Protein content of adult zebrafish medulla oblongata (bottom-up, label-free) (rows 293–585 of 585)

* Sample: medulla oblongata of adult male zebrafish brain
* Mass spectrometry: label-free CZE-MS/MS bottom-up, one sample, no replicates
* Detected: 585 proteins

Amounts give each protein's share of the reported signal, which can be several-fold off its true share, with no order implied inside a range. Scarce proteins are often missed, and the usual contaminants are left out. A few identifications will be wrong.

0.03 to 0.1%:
* aldh6a1 – Aldehyde dehydrogenase 6 family, member A1
* anxa2a – Annexin
* ap2m1b/ap2m1a – AP-2 complex subunit mu-B
* atp2b4 – ATPase plasma membrane Ca2+ transporting 4
* ba1 – Hemoglobin subunit beta-1
* camk2g2 – calcium/calmodulin-dependent protein kinase
* cmpk – UMP-CMP kinase
* cotl1 – Coactosin-like 1
* cox6b2 – Cytochrome c oxidase subunit
* crabp1a – Cellular retinoic acid-binding protein
* cst14a.2 – Cystatin 14a, tandem duplicate 2
* cyc1 – Cytochrome c-1
* dnm1a – dynamin GTPase
* gdi2 – Rab GDP dissociation inhibitor
* gpm6bb – Glycoprotein M6Bb
* gpr37l1b – G protein-coupled receptor 37-like 1b
* hmgb1a – High mobility group box 1a
* hspa8b – Heat shock cognate 70 kDa protein
* idh3a – Isocitrate dehydrogenase
* inaa – Alpha-internexin
* khdrbs1a – KH domain containing, RNA binding, signal transduction associated 1
* mtpn – Myotrophin
* napba – Zgc:112161
* ndufa10 – NADH dehydrogenase [ubiquinone] 1 alpha subcomplex subunit 10, mitochondrial
* ndufb6 – NADH dehydrogenase [ubiquinone] 1 beta subcomplex subunit 6
* oxct1a – Succinyl-CoA:3-ketoacid-coenzyme A transferase
* pdia3 – Protein disulfide-isomerase
* pfn2a – Profilin
* rab10 – RAB10, member RAS oncogene family
* rac3a – Rac family small GTPase 3a
* ralab – small monomeric GTPase
* rpl26 – 60S ribosomal protein L26
* rps18 – Small ribosomal subunit protein uS13
* rtn1a – Reticulon
* septin6 – Septin
* sh3gl2b – SH3-domain GRB2-like 2-like
* slc25a6 – ADP/ATP translocase
* sntb2 – Beta-2-syntrophin
* tpm1 – Tropomyosin alpha-1 chain isoform X9
* wdr1 – WD repeat domain 1

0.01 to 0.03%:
* aars1 – Alanine--tRNA ligase
* abat – 4-aminobutyrate aminotransferase, mitochondrial
* acat1 – Acetyl-CoA acetyltransferase, mitochondrial
* aclya – ATP-citrate synthase
* actn4 – Alpha-actinin-4 isoform X6
* actr2a/actr2b – Actin-related protein 2-A
* agla – Glycogen debranching enzyme
* ahcyl1 – Adenosylhomocysteinase
* ahsg1 – Alpha-2-HS-glycoprotein precursor
* aldh4a1 – Delta-1-pyrroline-5-carboxylate dehydrogenase, mitochondrial
* aldh9a1a – 4-trimethylaminobutyraldehyde dehydrogenase A
* ampd2b – AMP deaminase
* amph – Amphiphysin
* anp32a – Acidic leucine-rich nuclear phosphoprotein 32 family member A
* anxa13 – Annexin
* anxa13l – Annexin
* ap2b1 – AP complex subunit beta
* apcs – Pentraxin family member
* apoa4b.1 – Apolipoprotein A-IV
* apom – Apolipoprotein M
* arhgap1 – Arhgap1 protein
* atp6v0a1b – V-type proton ATPase subunit a
* atp6v0d1 – V-type proton ATPase subunit d 1
* atp6v1ba – Vacuolar proton pump subunit B
* atp6v1e1b – V-type proton ATPase subunit E 1
* atp6v1f – V-type proton ATPase subunit F
* basp1 – Brain acid soluble protein 1 homolog
* bcat2 – Branched-chain-amino-acid aminotransferase
* c1qbp – Complement component 1 Q subcomponent-binding protein, mitochondrial
* cadpsb – Calcium-dependent secretion activator 1 isoform X4
* calr – Calreticulin
* camk2d2 – Calcium/calmodulin-dependent protein kinase type II delta 2 chain
* camk2g1 – calcium/calmodulin-dependent protein kinase
* capza1b – F-actin-capping protein subunit alpha
* capzb – F-actin-capping protein subunit beta
* cbr1 – carbonyl reductase (NADPH)
* cbr1l – carbonyl reductase (NADPH)
* cct8 – T-complex protein 1 subunit theta
* cisd1 – CDGSH iron sulfur domain 1
* ckma – creatine kinase
* cldn19 – Claudin
* cltca – Clathrin heavy chain
* cnbpb – CCHC-type zinc finger, nucleic acid-binding protein b
* cndp1 – Uncharacterized protein LOC619255 precursor
* cnrip1a – CB1 cannabinoid receptor-interacting protein 1
* col1a2 – Collagen alpha-2(I) chain isoform X1
* coro1cb – Coronin
* cpne1 – Copine I
* crmp1 – Dihydropyrimidinase-related protein 1 isoform X1
* csrp1b – Cysteine and glycine-rich protein 1
* dbn1 – Drebrin isoform X6
* dbnlb – Drebrin-like b
* dhrs12lb – Dehydrogenase/reductase SDR family member 12-like
* DKEY-238C7.11 – ADP-ribosylation factor
* dnm1b – dynamin GTPase
* dpysl5b – Collapsin response mediator protein 5.2
* dynll1 – Dynein light chain
* eci1 – Enoyl-CoA delta isomerase 1, mitochondrial
* eef1a – Elongation factor 1-alpha
* eef1a1b – Elongation factor 1-alpha
* eef1b2 – Elongation factor 1-beta
* eef2b – Elongation factor 2b
* eef2l2 – Elongation factor 2
* eml2 – Echinoderm microtubule-associated protein-like 2 isoform X2
* etfb – Electron transfer flavoprotein subunit beta
* fscn1b – Fascin
* gad1b – Glutamate decarboxylase 1 isoform X2
* gad2 – Glutamate decarboxylase 2
* gmfb – Glia maturation factor
* gnai2a – Guanine nucleotide binding protein (G protein), alpha inhibiting activity polypeptide 2
* gnb4b – Guanine nucleotide-binding protein (G protein), beta polypeptide 4b
* hadhb – Hydroxyacyl-Coenzyme A dehydrogenase/3-ketoacyl-Coenzyme A thiolase/enoyl-Coenzyme A hydratase (Trifunctional protein), beta subunit
* hnrnpaba – Heterogeneous nuclear ribonucleoprotein A/B isoform X1
* hspa12a – Heat shock 70 kDa protein 12A isoform X3
* hspa5 – 78 kDa glucose-regulated protein
* hspa9 – Stress-70 protein, mitochondrial
* idh3g – Isocitrate dehydrogenase
* immt – MICOS complex subunit MIC60
* impa1 – Inositol-1-monophosphatase
* krt8 – Keratin, type II cytoskeletal 8
* lasp1 – LIM and SH3 domain protein 1
* lypla2 – palmitoyl-protein hydrolase
* mao – Amine oxidase [flavin-containing]
* map1b – Microtubule-associated protein 1B
* mapre3b – Microtubule-associated protein RP/EB family member 3
* marcksl1b – MARCKS-related protein 1-B
* micos13 – MICOS complex subunit MIC13
* MLC3SM – Myosin light chain alkali, smooth-muscle isoform
* msna – Moesin a
* mtap – S-methyl-5'-thioadenosine phosphorylase
* mtch2 – Mitochondrial carrier homolog 2 isoform X1
* nars1 – asparagine--tRNA ligase
* ndufa13 – NADH dehydrogenase [ubiquinone] 1 alpha subcomplex subunit 13
* ndufa8 – NADH dehydrogenase [ubiquinone] 1 alpha subcomplex subunit 8
* ndufb4 – NADH dehydrogenase [ubiquinone] 1 beta subcomplex subunit 4
* ndufc2 – NADH dehydrogenase [ubiquinone] 1 subunit C2
* ndufs1 – NADH-ubiquinone oxidoreductase 75 kDa subunit, mitochondrial
* ndufs2 – NADH dehydrogenase [ubiquinone] iron-sulfur protein 2, mitochondrial
* ndufs3 – NADH dehydrogenase [ubiquinone] iron-sulfur protein 3, mitochondrial
* ndufs6 – NADH dehydrogenase [ubiquinone] iron-sulfur protein 6, mitochondrial
* ndufv1 – NADH dehydrogenase [ubiquinone] flavoprotein 1, mitochondrial
* negr1 – Kilon
* nova1 – Neuro-oncological ventral antigen 1 isoform X1
* npepps – Aminopeptidase
* nrcama – Neuronal cell adhesion molecule isoform X1
* nsfl1c – NSFL1 cofactor p47
* ogdha – oxoglutarate dehydrogenase (succinyl-transferring)
* p4hb – Protein disulfide-isomerase
* pbxip1b – Pre-B-cell leukemia transcription factor-interacting protein 1 isoform X2
* pcsk1nl – Proprotein convertase subtilisin/kexin type 1 inhibitor, like precursor
* pebp1 – Phosphatidylethanolamine binding protein
* pgam1a – Phosphoglycerate mutase
* pgm1 – Phosphoglucomutase-1
* phf24 – PHD finger protein 24
* phgdh – D-3-phosphoglycerate dehydrogenase
* phpt1 – 14 kDa phosphohistidine phosphatase
* phyhipl – Phytanoyl-CoA hydroxylase-interacting protein-like
* pip4k2aa – Phosphatidylinositol 5-phosphate 4-kinase type-2 alpha
* pip4k2ab – Phosphatidylinositol 5-phosphate 4-kinase type-2 alpha isoform X2
* pnp6 – Purine nucleoside phosphorylase
* pnpo – pyridoxal 5-phosphate synthase
* ppp2cb – Serine/threonine-protein phosphatase
* prdx3 – Prdx3 protein
* prdx6 – Peroxiredoxin-6
* prkcbb – Protein kinase C beta type
* proza – Protein Z, vitamin K-dependent plasma glycoprotein a
* psma5 – Proteasome subunit alpha type
* psmd2 – 26S proteasome non-ATPase regulatory subunit 2
* ptgr1.1 – Prostaglandin reductase 1
* ptmab – Prothymosin alpha-B
* purb – Transcriptional regulator protein Pur-beta
* pvalb7 – Parvalbumin-7
* rab14 – Ras-related protein Rab-14
* rab1ba – Ras-related protein Rab-1B
* rab42a – RAB42, member RAS oncogene family a
* rap1gds1 – Rap1 GTPase-GDP dissociation stimulator 1
* reep5 – Receptor expression-enhancing protein 5
* rpl10 – Large ribosomal subunit protein uL16
* rpl11 – Large ribosomal subunit protein uL5
* rpl19 – Large ribosomal subunit protein eL19
* rpl21 – 60S ribosomal protein L21
* rpl22 – 60S ribosomal protein L22
* rpl23a – 60S ribosomal protein L23a
* rpl27a – Large ribosomal subunit protein uL15
* rpl28 – Large ribosomal subunit protein eL28
* rpl3 – 60S ribosomal protein L3
* rpl36a – Large ribosomal subunit protein eL42
* rpl37 – Ribosomal protein L37
* rpl7a – 60S ribosomal protein L7a
* rps16 – 40S ribosomal protein S16
* rps23 – Small ribosomal subunit protein uS12
* rps3 – DNA-(apurinic or apyrimidinic site) lyase
* rps5 – 40S ribosomal protein S5 isoform X1
* rps6 – 40S ribosomal protein S6
* rps8 – Small ribosomal subunit protein eS8
* rpsa – Small ribosomal subunit protein uS2
* sars1 – Serine--tRNA ligase, cytoplasmic
* septin7b – Septin
* serbp1a – SERPINE1 mRNA binding protein 1
* sfxn1 – Sidoreflexin
* si:ch211-288g17.3 – Chromosomal protein D1
* si:dkey-183j2.10 – Glutamate receptor
* si:dkeyp-77h1.4 – Si:dkeyp-77h1.4
* slc12a5a – Solute carrier family 12 member 5 isoform X3
* slc17a6a – Vesicular glutamate transporter 2.2
* slc1a3b – Amino acid transporter
* slc25a12 – Calcium-binding mitochondrial carrier protein Aralar1
* slc3a2a – Solute carrier family 3 (Amino acid transporter heavy chain), member 2a
* slc44a1b – Choline transporter-like protein
* slc8a2b – Sodium/calcium exchanger 2 isoform b
* snap25b – Synaptosomal-associated protein 25-B
* sncga – Gamma-synuclein
* snx12 – Sorting nexin 12
* sod2 – Superoxide dismutase
* sptbn2 – Spectrin beta chain
* srsf1a – Serine/arginine-rich splicing factor 1A
* st13 – Hsc70-interacting protein
* stip1 – Stress-induced-phosphoprotein 1
* sumo3/sumo3l/sumo2 – Small ubiquitin-related modifier 3
* syt2a – Synaptotagmin
* tagln3a – Tagln3 protein
* taldo1 – Transaldolase
* tmsb2 – Thymosin beta
* tnr – Tenascin-R isoform X1
* tufm – Elongation factor Tu
* txndc17 – Thioredoxin domain-containing protein 17
* uba1 – Ubiquitin-like modifier-activating enzyme 1
* uqcrc2a – Ubiquinol-cytochrome c reductase core protein 2a
* uqcrc2b – Cytochrome b-c1 complex subunit 2, mitochondrial
* vamp1a – VAMP/synaptobrevin
* vcp – Transitional endoplasmic reticulum ATPase
* vps35 – Vacuolar protein sorting-associated protein 35
* vsnl1a – Si:dkey-30j22.11
* wu:fb95e10 – Mucin-5AC
* ywhaqa – 14-3-3 protein theta
* ywhaz – Tyrosine 3-monooxygenase/tryptophan 5-monooxygenase activation protein, zeta polypeptide
* zgc:114188 – Small ribosomal subunit protein eS17
* zgc:162944 – Uncharacterized protein LOC569993
* zgc:56235 – Voltage-dependent anion-selective channel protein 2-like
* zgc:73275 – Vimentin like
* zgc:86898 – Mitochondrial 2-oxoglutarate/malate carrier protein

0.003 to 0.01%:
* actba – Actin, cytoplasmic 1
* atp6v1h – V-type proton ATPase subunit H
* bckdha – 2-oxoisovalerate dehydrogenase subunit alpha
* cat – Catalase
* cyfip1 – Cytoplasmic FMR1-interacting protein 1 homolog
* elavl1a – ELAV-like protein
* elavl4 – ELAV-like protein 4
* fh – Fumarate hydratase, mitochondrial
* fscn1a – Fascin
* gphna – Gephyrin isoform X1
* gpm6ba – DMgamma1
* hnrnpa0b – Heterogeneous nuclear ribonucleoprotein A0
* hsdl2 – Hydroxysteroid dehydrogenase-like protein 2
* LOC100006895 – Alpha-2-macroglobulin-like
* map1aa – Microtubule-associated protein 1A isoform X2
* map2 – Microtubule-associated protein
* mapta – Microtubule-associated protein
* mdkb – Midkine b
* ncam1b – Neural cell adhesion molecule 1b isoform X1
* ndufa9a – NADH dehydrogenase [ubiquinone] 1 alpha subcomplex subunit 9, mitochondrial
* ndufs8a – NADH dehydrogenase [ubiquinone] iron-sulfur protein 8, mitochondrial
* necab2 – N-terminal EF-hand calcium-binding protein 2
* palm1a – Paralemmin
* pcxa – Pyruvate carboxylase
* pdcd6ip – Programmed cell death 6-interacting protein
* pea15 – Astrocytic phosphoprotein PEA-15
* pfn2b – Profilin
* ppa1b – inorganic diphosphatase
* ppp3ccb – Serine/threonine-protein phosphatase
* psmb1 – Proteasome subunit beta type-1
* puraa – Pur-alpha
* ran – GTP-binding nuclear protein Ran
* rps12 – 40S ribosomal protein S12
* scamp1 – Secretory carrier-associated membrane protein
* scamp5 – Secretory carrier-associated membrane protein 5
* scg2b – Secretogranin-2b
* sec22bb – Vesicle-trafficking protein SEC22b-B
* septin15 – Septin
* septin3 – Neuronal-specific septin-3
* sh3bgrl3 – SH3 domain binding glutamic acid-rich protein like 3
* si:ch211-137a8.4 – Myb-like protein X
* si:ch211-251b21.1 – Glutamate receptor
* si:dkey-28b4.8 – Calcium-transporting ATPase
* slc17a6b – Vesicular glutamate transporter 2.1
* sucla2 – Succinate--CoA ligase
* syn2b – Synapsin IIb
* usp5 – Ubiquitin carboxyl-terminal hydrolase

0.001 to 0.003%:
* arpc4 – Actin-related protein 2/3 complex subunit 4
* echs1 – Enoyl CoA hydratase, short chain, 1, mitochondrial
* lmnb2 – Lamin-B2
* macroh2a2 – Core histone macro-H2A
* ncana – Neurocan core protein